**PDIL1-1, Protein disulfide-isomerase in Zea mays**

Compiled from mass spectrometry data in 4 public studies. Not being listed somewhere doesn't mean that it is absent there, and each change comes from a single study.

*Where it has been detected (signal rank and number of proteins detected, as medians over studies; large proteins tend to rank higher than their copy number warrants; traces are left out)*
* root — rank 260 of 3100 (2 studies, 76 to 450)
* leaf — rank 300 of 1500 (1 study)
* callus — rank 600 of 1400 (1 study)
* embryo — rank 650 of 1700 (1 study)

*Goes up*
* mature zygotic embryos of maize Tuxpeño VS-535 vs immature zygotic embryos of maize Tuxpeño VS-535; mature embryo vs immature embryo: 2.2-fold (n=3)